# Phactr1 Phosphatase and actin regulator 1, Mus musculus

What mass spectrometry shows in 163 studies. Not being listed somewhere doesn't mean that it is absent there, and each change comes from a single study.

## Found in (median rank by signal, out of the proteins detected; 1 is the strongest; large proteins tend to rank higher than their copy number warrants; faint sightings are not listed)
striatum | rank 580 of 4700 (11 studies, middle half 440 to 760)
frontal cortex | rank 960 of 5400 (2 studies, 710 to 1200)
midbrain | rank 950 of 5100 (1 study)
cerebral cortex | rank 970 of 4500 (15 studies, middle half 930 to 1400)
corpus callosum | rank 1200 of 5100 (2 studies, 1100 to 1200)
thalamus | rank 1500 of 8800 (1 study)
brain | rank 1200 of 5000 (43 studies, middle half 890 to 1600)
prefrontal cortex | rank 1300 of 5600 (4 studies, 1100 to 1800)
forebrain excitatory neurons | rank 1200 of 4700 (1 study)
kidney glomerulus | rank 1700 of 8800 (1 study)
dentate gyrus | rank 1100 of 3800 (2 studies, 920 to 1300)
hippocampus | rank 1300 of 4300 (36 studies, middle half 1000 to 1500)
forebrain | rank 850 of 1800 (1 study)
nucleus accumbens | rank 900 of 1900 (3 studies, 500 to 1900)
motor cortex | rank 940 of 2100 (1 study)
kidney tubules | rank 1700 of 6600 (1 study)
pancreatic islets | rank 1900 of 7200 (4 studies, 1600 to 2100)
caudate putamen | rank 910 of 1500 (1 study)
cortex | rank 1100 of 2100 (4 studies, 480 to 1300)
MIN6 cells | rank 2300 of 8300 (1 study)
primary neurons | rank 2600 of 9200 (1 study)
cortical neurons | rank 2200 of 6000 (5 studies, 1500 to 3800)
hypothalamus | rank 2200 of 6000 (7 studies, 1200 to 2600)
hippocampal CA pyramidal cell layer | rank 2000 of 3800 (1 study)
cultured hippocampal neurons | rank 2200 of 4400 (1 study)
mixed forebrain culture | rank 2100 of 3300 (1 study)
NIH-3T3 cells | rank 2900 of 5700 (1 study)
hippocampal neurons | rank 3600 of 7300 (2 studies, 2900 to 4300)
cortico-hippocampal neurons | rank 2600 of 3800 (1 study)
lung | rank 3500 of 6600 (6 studies, 3400 to 4700)
embryonic cerebral cortex | rank 3500 of 6200 (2 studies, 3300 to 3700)
kidney | rank 4500 of 9200 (2 studies, 4000 to 5000)
cerebellum | rank 3600 of 6000 (3 studies, 1000 to 4100)
retina | rank 4200 of 7300 (1 study)

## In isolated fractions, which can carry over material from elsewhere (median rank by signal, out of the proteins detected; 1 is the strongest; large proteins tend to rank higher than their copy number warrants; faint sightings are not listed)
brain and spinal cord, myelin | rank 220 of 4400 (1 study)
cerebral cortex, synaptic fraction | rank 320 of 1700 (1 study)
striatum, synaptic membranes | rank 560 of 3000 (1 study)
cerebral cortex, synaptoneurosomes | rank 990 of 8600 (1 study)
cerebral cortex, cytosol | rank 960 of 8200 (1 study)
hippocampus, synaptic membranes | rank 670 of 2900 (1 study)
prefrontal cortex, synaptic membranes | rank 700 of 3100 (1 study)
brain, synaptoneurosomes | rank 890 of 4300 (1 study)
striatum synaptosomes, synaptosomes | rank 730 of 2500 (1 study)
striatum, synaptosomes | rank 1300 of 7800 (1 study)
hippocampus, cytosol | rank 1300 of 7800 (1 study)
cerebral cortex, synaptosomes | rank 1300 of 6400 (2 studies, 1000 to 1500)
brain, membranes | rank 1000 of 4000 (2 studies, 930 to 1100)
hippocampus, synaptosomes | rank 1200 of 5000 (3 studies, 690 to 2000)

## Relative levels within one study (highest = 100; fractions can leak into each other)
brain 100, liver 33, kidney 26
cerebral cortex 100, hippocampus 67, cerebellum 16
brain 100, liver 32, kidney 26
brain 100, lung 19
dorsal spinal cord 100, dorsal root ganglion 33
frontal cortex 100, striatum 83, septum 71, hippocampus 65, down to cerebellum 7

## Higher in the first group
4 weeks vs 1 week of age, in brain of C57BL/6J mice: 2.4-fold (n=9)

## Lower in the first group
CAP1 knockout (Nestin-Cre) vs wild type, in cerebral cortex of E18.5 mouse embryos with floxed Cap1 alleles: 3.4-fold (n=4)
bleomycin-induced fibrosis at day 28 vs healthy day 0, in lung tissue of mice: 1.8-fold (n=4)
R6/2 vs non-carrier, both with astrocyte-targeted ZFP, in striatum of mice: 3-fold (n=3)

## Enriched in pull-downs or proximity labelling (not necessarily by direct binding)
TH-Cre;Rosa26-TurboID biotinylated-protein pull-down vs wild-type without TurboID, in streptavidin pull-downs from brainstem of adult mice: quantified only in TurboID mice (n=3)
PSD95 turboID vs cytosolic turboID, in streptavidin pull-downs of biotinylated proteins from mouse cortical neurons: 2.3-fold (n=2)
PSD95 turboID vs no turboID, in streptavidin pull-downs of biotinylated proteins from mouse cortical neurons: 7.4-fold (n=2)
PSD-targeted TurboID vs cytoplasmic TurboID, in streptavidin pull-downs from somatosensory cortex of Tlx3-Cre mice (layer 5 IT neurons): 3-fold (n=3)
PSD-targeted TurboID vs cytoplasmic TurboID, in streptavidin pull-downs from somatosensory cortex of Sim1-Cre mice (layer 5 PT neurons): 2.5-fold (n=3)

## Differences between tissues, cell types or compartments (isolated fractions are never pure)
brain capillary fraction vs whole brain lysate, in Mus musculus: quantified only in whole brain (n=4)
isolated brain endothelial cells vs full brain tissue, in Mus musculus: 7.8-fold lower (n=4)
cerebellum vs hippocampus, males, in Mus musculus synaptic membranes: 2.9-fold lower (n=4)
cerebellum vs frontal cortex, in Mus musculus: 14-fold lower (n=8)
dentate gyrus granule cells vs CA pyramidal cells, in Mus musculus: 3.4-fold lower (n=2)
dorsal spinal cord vs dorsal root ganglia, in Mus musculus: 3-fold higher (n=6)
kidney vs brain, in Mus musculus: 4-fold lower (n=2)
kidney vs brain, in Mus musculus: 3.9-fold lower (n=2)
liver vs brain, in Mus musculus: 3-fold lower (n=2)
liver vs brain, in Mus musculus: 3.1-fold lower (n=2)

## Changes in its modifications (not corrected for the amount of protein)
S111 phosphorylation (Q2M3X8): norepinephrine (30 min) vs untreated, in isolated pancreatic islets of mice: 2.6-fold lower (n=3)
S149 phosphorylation (Q2M3X8): TrkC D240A;D242A knock-in vs wild type, in cortex of 4-6 week-old mice: 1.8-fold higher (n=4)
S149 phosphorylation (Q2M3X8): high KCl (56 mM, 5 min) vs low KCl (5.6 mM, 5 min), in cultured hippocampal neurons from mouse embryos (DIV21): 1.6-fold lower (n=4)
S149 phosphorylation (Q2M3X8): TrkC D240A;D242A knock-in vs wild type, in hippocampus of 4-week-old mice: 1.5-fold higher (n=4)
S208 phosphorylation (Q2M3X8): high KCl (56 mM, 5 min) vs low KCl (5.6 mM, 5 min), in cultured hippocampal neurons from mouse embryos (DIV21): 2.6-fold lower (n=4)
S67 phosphorylation (Q2M3X8): high KCl (56 mM, 5 min) vs low KCl (5.6 mM, 5 min), in cultured hippocampal neurons from mouse embryos (DIV21): 2.1-fold lower (n=4)
T104 phosphorylation (Q2M3X8): high KCl (56 mM, 5 min) vs low KCl (5.6 mM, 5 min), in cultured hippocampal neurons from mouse embryos (DIV21): 1.4-fold lower (n=4)